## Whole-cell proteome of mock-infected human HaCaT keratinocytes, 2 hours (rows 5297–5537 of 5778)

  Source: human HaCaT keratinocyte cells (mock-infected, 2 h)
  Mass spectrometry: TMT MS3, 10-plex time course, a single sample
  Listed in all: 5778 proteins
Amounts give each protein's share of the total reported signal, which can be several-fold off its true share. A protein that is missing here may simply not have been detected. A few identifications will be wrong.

  RAD51, DNA repair protein RAD51 homolog 1; 12 ppm
  SIPA1L3, Signal-induced proliferation-associated 1-like protein 3; 12 ppm
  ERI3, ERI1 exoribonuclease 3; 12 ppm
  NTN4, Netrin-4; 12 ppm
  AMOTL1, Angiomotin-like protein 1; 12 ppm
  C1GALT1, Glycoprotein-N-acetylgalactosamine 3-beta-galactosyltransferase 1; 12 ppm
  ITGB6, Integrin beta-6; 12 ppm
  HYCC1, Hyccin; 12 ppm
  OASL, 2'-5'-oligoadenylate synthase-like protein; 12 ppm
  ATP6V0A2, V-type proton ATPase 116 kDa subunit a 2; 12 ppm
  RAPH1, Ras-associated and pleckstrin homology domains-containing protein 1; 12 ppm
  ARL1, ADP-ribosylation factor-like protein 1; 12 ppm
  IRAK4, Interleukin-1 receptor-associated kinase 4; 12 ppm
  MBLAC2, Acyl-coenzyme A thioesterase MBLAC2; 12 ppm
  NANP, N-acylneuraminate-9-phosphatase; 12 ppm
  TGFB1I1, Transforming growth factor beta-1-induced transcript 1 protein; 12 ppm
  ABHD12, Lysophosphatidylserine lipase ABHD12; 12 ppm
  MAD2L1BP, MAD2L1-binding protein; 12 ppm
  RHPN2, Rhophilin-2; 12 ppm
  FBXW11, F-box/WD repeat-containing protein 11; 12 ppm
  MMP28, Matrix metalloproteinase-28; 12 ppm
  SIN3B, Paired amphipathic helix protein Sin3b; 12 ppm
  SNUPN, Snurportin-1; 12 ppm
  LGMN, Legumain; 12 ppm
  NAA30, N-alpha-acetyltransferase 30; 12 ppm
  RHBDF2, Inactive rhomboid protein 2; 12 ppm
  GRHL3, Grainyhead-like protein 3 homolog; 12 ppm
  ENTPD5, Nucleoside diphosphate phosphatase ENTPD5; 12 ppm
  CDK11A, Cyclin-dependent kinase 11A; 12 ppm
  BLOC1S5, Biogenesis of lysosome-related organelles complex 1 subunit 5; 12 ppm
  KDM3A, Lysine-specific demethylase 3A; 12 ppm
  ARL14EP, ARL14 effector protein; 12 ppm
  MTO1, 5-taurinomethyluridine-[tRNA] synthase subunit MTO1, mitochondrial; 12 ppm
  TOM1, Target of Myb1 membrane trafficking protein; 12 ppm
  ALG3, Dol-P-Man:Man(5)GlcNAc(2)-PP-Dol alpha-1,3-mannosyltransferase; 12 ppm
  RPAP1, RNA polymerase II-associated protein 1; 12 ppm
  ZNF24, Zinc finger protein 24; 12 ppm
  ZC3H3, Zinc finger CCCH domain-containing protein 3; 12 ppm
  SCYL3, Protein-associating with the carboxyl-terminal domain of ezrin; 12 ppm
  SELENOT, Thioredoxin reductase-like selenoprotein T; 12 ppm
  OXNAD1, Oxidoreductase NAD-binding domain-containing protein 1; 12 ppm
  RUSC1, AP-4 complex accessory subunit RUSC1; 11 ppm
  FAM118B, Protein FAM118B; 11 ppm
  DHX35, Probable ATP-dependent RNA helicase DHX35; 11 ppm
  DGKZ, Diacylglycerol kinase zeta; 11 ppm
  DTWD2, tRNA-uridine aminocarboxypropyltransferase 2; 11 ppm
  TINAGL1, Tubulointerstitial nephritis antigen-like; 11 ppm
  MRPL23, Large ribosomal subunit protein uL23m; 11 ppm
  POLE2, DNA polymerase epsilon subunit 2; 11 ppm
  NDUFAF8, NADH dehydrogenase [ubiquinone] 1 alpha subcomplex assembly factor 8; 11 ppm
  NFYB, Nuclear transcription factor Y subunit beta; 11 ppm
  CC2D1B, Coiled-coil and C2 domain-containing protein 1B; 11 ppm
  ADAMTS1, A disintegrin and metalloproteinase with thrombospondin motifs 1; 11 ppm
  ABHD16A, Phosphatidylserine lipase ABHD16A; 11 ppm
  THADA, tRNA (32-2'-O)-methyltransferase regulator THADA; 11 ppm
  DSE, Dermatan-sulfate epimerase; 11 ppm
  INO80C, INO80 complex subunit C; 11 ppm
  NECTIN4, Nectin-4; 11 ppm
  CXXC1, CXXC-type zinc finger protein 1; 11 ppm
  SLFN14, Protein SLFN14; 11 ppm
  TPGS2, Tubulin polyglutamylase complex subunit 2; 11 ppm
  KIF18A, Kinesin-like protein KIF18A; 11 ppm
  NHEJ1, Non-homologous end-joining factor 1; 11 ppm
  GALNT1, Polypeptide N-acetylgalactosaminyltransferase 1; 11 ppm
  GFM2, Ribosome-releasing factor 2, mitochondrial; 11 ppm
  UBN2, Ubinuclein-2; 11 ppm
  MRPL50, Large ribosomal subunit protein mL50; 11 ppm
  MTERF1, Transcription termination factor 1, mitochondrial; 11 ppm
  DOCK6, Dedicator of cytokinesis protein 6; 11 ppm
  ZFAND1, AN1-type zinc finger protein 1; 11 ppm
  RALBP1, RalA-binding protein 1; 11 ppm
  SUV39H1, Histone-lysine N-methyltransferase SUV39H1; 11 ppm
  PIP4P1, Type 1 phosphatidylinositol 4,5-bisphosphate 4-phosphatase; 11 ppm
  DONSON, Protein downstream neighbor of Son; 11 ppm
  POGK, Pogo transposable element with KRAB domain; 11 ppm
  DCUN1D4, DCN1-like protein 4; 11 ppm
  REPIN1, DNA-binding protein REPIN1; 11 ppm
  DIMT1, Dimethyladenosine transferase; 11 ppm
  NHERF2, Na(+)/H(+) exchange regulatory cofactor NHE-RF2; 11 ppm
  RAB8B, Ras-related protein Rab-8B; 11 ppm
  ZKSCAN1, Zinc finger protein with KRAB and SCAN domains 1; 11 ppm
  SLC38A10, Solute carrier family 38 member 10; 11 ppm
  MBIP, MAP3K12-binding inhibitory protein 1; 11 ppm
  JAG2, Protein jagged-2; 11 ppm
  MTFR1L, Mitochondrial fission regulator 1-like; 11 ppm
  POP7, Ribonuclease P protein subunit p20; 11 ppm
  STXBP5, Syntaxin-binding protein 5; 10 ppm
  SNAPIN, SNARE-associated protein Snapin; 10 ppm
  SF3B4, Splicing factor 3B subunit 4; 10 ppm
  PIEZO1, Piezo-type mechanosensitive ion channel component 1; 10 ppm
  CTSC, Dipeptidyl peptidase 1; 10 ppm
  ABHD11, sn-1-specific diacylglycerol lipase ABHD11; 10 ppm
  UBAP1, Ubiquitin-associated protein 1; 10 ppm
  TTC7A, Tetratricopeptide repeat protein 7A; 10 ppm
  IRF2BP1, Interferon regulatory factor 2-binding protein 1; 10 ppm
  HINT3, Adenosine 5'-monophosphoramidase HINT3; 10 ppm
  DUSP12, Dual specificity protein phosphatase 12; 10 ppm
  FAM114A1, Protein NOXP20; 10 ppm
  TONSL, Tonsoku-like protein; 10 ppm
  EPHB2, Ephrin type-B receptor 2; 10 ppm
  ATP5ME, ATP synthase F(0) complex subunit e, mitochondrial; 10 ppm
  GYPA, Glycophorin-A; 10 ppm
  PPP1R14C, Protein phosphatase 1 regulatory subunit 14C; 10 ppm
  CABLES1, CDK5 and ABL1 enzyme substrate 1; 10 ppm
  SEMA5A, Semaphorin-5A; 10 ppm
  ECI1, Enoyl-CoA delta isomerase 1, mitochondrial; 10 ppm
  RHOB, Rho-related GTP-binding protein RhoB; 10 ppm
  PMF1, Polyamine-modulated factor 1; 10 ppm
  IPO13, Importin-13; 10 ppm
  SIX4, Homeobox protein SIX4; 10 ppm
  PCIF1, mRNA (2'-O-methyladenosine-N(6)-)-methyltransferase; 10 ppm
  VTI1B, Vesicle transport through interaction with t-SNAREs homolog 1B; 10 ppm
  TMEM11, Transmembrane protein 11, mitochondrial; 10 ppm
  TAF5, Transcription initiation factor TFIID subunit 5; 10 ppm
  RAB20, Ras-related protein Rab-20; 10 ppm
  UBXN6, UBX domain-containing protein 6; 10 ppm
  ZNF512B, Zinc finger protein 512B; 9.9 ppm
  SNAPC5, snRNA-activating protein complex subunit 5; 9.9 ppm
  DIS3L, DIS3-like exonuclease 1; 9.9 ppm
  PTK6, Protein-tyrosine kinase 6; 9.9 ppm
  IFT25, Intraflagellar transport protein 25 homolog; 9.9 ppm
  PTEN, Phosphatidylinositol 3,4,5-trisphosphate 3-phosphatase and dual-specificity protein phosphatase PTEN; 9.9 ppm
  PIGB, GPI alpha-1,2-mannosyltransferase 3; 9.9 ppm
  AGR2, Anterior gradient protein 2 homolog; 9.8 ppm
  SH3D19, SH3 domain-containing protein 19; 9.8 ppm
  HPS3, BLOC-2 complex member HPS3; 9.8 ppm
  ABITRAM, Protein Abitram; 9.8 ppm
  ZNF316, Zinc finger protein 316; 9.8 ppm
  NRP1, Neuropilin-1; 9.7 ppm
  CENPS, Centromere protein S; 9.7 ppm
  HIVEP1, Zinc finger protein 40; 9.7 ppm
  SBF1, Myotubularin-related protein 5; 9.7 ppm
  YIPF4, Protein YIPF4; 9.7 ppm
  TGFBRAP1, Transforming growth factor-beta receptor-associated protein 1; 9.6 ppm
  DAGLB, Diacylglycerol lipase-beta; 9.6 ppm
  KLF4, Krueppel-like factor 4; 9.6 ppm
  ZNF462, Zinc finger protein 462; 9.6 ppm
  RASSF5, Ras association domain-containing protein 5; 9.6 ppm
  ATP11B, Phospholipid-transporting ATPase IF; 9.6 ppm
  DNPH1, 5-hydroxymethyl-dUMP N-hydrolase; 9.5 ppm
  PRPF39, Pre-mRNA-processing factor 39; 9.5 ppm
  CCNH, Cyclin-H; 9.5 ppm
  DCAF15, DDB1- and CUL4-associated factor 15; 9.5 ppm
  CCDC85C, Coiled-coil domain-containing protein 85C; 9.5 ppm
  MKNK1, MAP kinase-interacting serine/threonine-protein kinase 1; 9.5 ppm
  TIA1, Cytotoxic granule associated RNA binding protein TIA1; 9.5 ppm
  BRWD1, Bromodomain and WD repeat-containing protein 1; 9.5 ppm
  PIKFYVE, 1-phosphatidylinositol 3-phosphate 5-kinase; 9.4 ppm
  POLR2D, DNA-directed RNA polymerase II subunit RPB4; 9.4 ppm
  SOCS6, Suppressor of cytokine signaling 6; 9.4 ppm
  NKAPD1, Uncharacterized protein NKAPD1; 9.4 ppm
  PDCL, Phosducin-like protein; 9.3 ppm
  YBEY, Endoribonuclease YbeY; 9.3 ppm
  DYM, Dymeclin; 9.3 ppm
  PHKA2, Phosphorylase b kinase regulatory subunit alpha, liver isoform; 9.3 ppm
  LSM1, U6 snRNA-associated Sm-like protein LSm1; 9.3 ppm
  CHFR, E3 ubiquitin-protein ligase CHFR; 9.3 ppm
  MRPL14, Large ribosomal subunit protein uL14m; 9.2 ppm
  LIAT1, Protein LIAT1; 9.2 ppm
  HMGXB4, HMG domain-containing protein 4; 9.2 ppm
  CARHSP1, Calcium-regulated heat-stable protein 1; 9.2 ppm
  GBP1, Guanylate-binding protein 1; 9.2 ppm
  ATL1, Atlastin-1; 9.1 ppm
  COP1, E3 ubiquitin-protein ligase COP1; 9.1 ppm
  NGRN, Neugrin; 9.1 ppm
  PKP4, Plakophilin-4; 9 ppm
  EMC10, ER membrane protein complex subunit 10; 9 ppm
  ATG2A, Autophagy-related protein 2 homolog A; 9 ppm
  MALSU1, Mitochondrial assembly of ribosomal large subunit protein 1; 9 ppm
  MARCHF6, E3 ubiquitin-protein ligase MARCHF6; 8.9 ppm
  TOMM7, Mitochondrial import receptor subunit TOM7 homolog; 8.9 ppm
  BTBD1, BTB/POZ domain-containing protein 1; 8.9 ppm
  ZNF131, Zinc finger protein 131; 8.9 ppm
  FOXP4, Forkhead box protein P4; 8.9 ppm
  PYCARD, Apoptosis-associated speck-like protein containing a CARD; 8.9 ppm
  IL1RAP, Interleukin-1 receptor accessory protein; 8.9 ppm
  DIP2A, Disco-interacting protein 2 homolog A; 8.9 ppm
  PRKCA, Protein kinase C alpha type; 8.9 ppm
  SELENOO, Protein adenylyltransferase SelO, mitochondrial; 8.8 ppm
  CHUK, Inhibitor of nuclear factor kappa-B kinase subunit alpha; 8.8 ppm
  MRPL20, Large ribosomal subunit protein bL20m; 8.8 ppm
  PPIC, Peptidyl-prolyl cis-trans isomerase C; 8.8 ppm
  AGA, N(4)-(beta-N-acetylglucosaminyl)-L-asparaginase; 8.8 ppm
  C3, Complement C3; 8.8 ppm
  LRRC45, Leucine-rich repeat-containing protein 45; 8.7 ppm
  BRAT1, Integrator complex assembly factor BRAT1; 8.7 ppm
  SPG7, Mitochondrial inner membrane m-AAA protease component paraplegin; 8.7 ppm
  CHMP7, Charged multivesicular body protein 7; 8.7 ppm
  ARFRP1, ADP-ribosylation factor-related protein 1; 8.6 ppm
  SUFU, Suppressor of fused homolog; 8.6 ppm
  SENP7, Sentrin-specific protease 7; 8.5 ppm
  DERPC, Decreased expression in renal and prostate cancer protein; 8.5 ppm
  BCKDHA, 2-oxoisovalerate dehydrogenase subunit alpha, mitochondrial; 8.5 ppm
  NIN, Ninein; 8.4 ppm
  DPYD, Dihydropyrimidine dehydrogenase [NADP(+)]; 8.4 ppm
  TAB2, TGF-beta-activated kinase 1 and MAP3K7-binding protein 2; 8.4 ppm
  LTBP3, Latent-transforming growth factor beta-binding protein 3; 8.4 ppm
  TMEM135, Transmembrane protein 135; 8.4 ppm
  CCNA2, Cyclin-A2; 8.4 ppm
  AVL9, Late secretory pathway protein AVL9 homolog; 8.4 ppm
  PHLPP1, PH domain leucine-rich repeat-containing protein phosphatase 1; 8.4 ppm
  AMBRA1, Activating molecule in BECN1-regulated autophagy protein 1; 8.4 ppm
  AP1S1, AP-1 complex subunit sigma-1A; 8.4 ppm
  SP110, Sp110 nuclear body protein; 8.3 ppm
  KLHL11, Kelch-like protein 11; 8.3 ppm
  MZT2B, Mitotic-spindle organizing protein 2B; 8.3 ppm
  DMAC2L, ATP synthase subunit s, mitochondrial; 8.3 ppm
  RAP1GAP, Rap1 GTPase-activating protein 1; 8.3 ppm
  SHPRH, E3 ubiquitin-protein ligase SHPRH; 8.3 ppm
  NFATC2IP, NFATC2-interacting protein; 8.2 ppm
  VPS13B, Intermembrane lipid transfer protein VPS13B; 8.2 ppm
  YAE1, Protein YAE1 homolog; 8.2 ppm
  DPP8, Dipeptidyl peptidase 8; 8.2 ppm
  USP13, Ubiquitin carboxyl-terminal hydrolase 13; 8.2 ppm
  STARD5, StAR-related lipid transfer protein 5; 8.2 ppm
  LRRC8C, Volume-regulated anion channel subunit LRRC8C; 8.2 ppm
  C15orf39, Uncharacterized protein C15orf39; 8.2 ppm
  SPICE1, Spindle and centriole-associated protein 1; 8.1 ppm
  TBC1D10A, TBC1 domain family member 10A; 8.1 ppm
  TCHP, Trichoplein keratin filament-binding protein; 8.1 ppm
  SAMD4B, Protein Smaug homolog 2; 8.1 ppm
  ITGA5, Integrin alpha-5; 8.1 ppm
  RFFL, E3 ubiquitin-protein ligase rififylin; 8.1 ppm
  TPST1, Protein-tyrosine sulfotransferase 1; 8.1 ppm
  SNRNP27, U4/U6.U5 small nuclear ribonucleoprotein 27 kDa protein; 8 ppm
  ZFP64, Zinc finger protein 64; 8 ppm
  PLAU, Urokinase-type plasminogen activator; 8 ppm
  UBE3D, E3 ubiquitin-protein ligase E3D; 8 ppm
  TMEM201, Transmembrane protein 201; 7.9 ppm
  TOP3A, DNA topoisomerase 3-alpha; 7.9 ppm
  SEPTIN6, Septin-6; 7.9 ppm
  MTF1, Metal regulatory transcription factor 1; 7.9 ppm
  USP43, Ubiquitin carboxyl-terminal hydrolase 43; 7.9 ppm
  NFKBIB, NF-kappa-B inhibitor beta; 7.9 ppm
  MYH16, Putative uncharacterized protein MYH16; 7.9 ppm
  DTD2, D-aminoacyl-tRNA deacylase 2; 7.8 ppm
  IFRD2, Interferon-related developmental regulator 2; 7.8 ppm
  MTFP1, Mitochondrial fission process protein 1; 7.8 ppm
  C18orf21, UPF0711 protein C18orf21; 7.8 ppm
  TNK2, Activated CDC42 kinase 1; 7.8 ppm
  ITGB1BP1, Integrin beta-1-binding protein 1; 7.8 ppm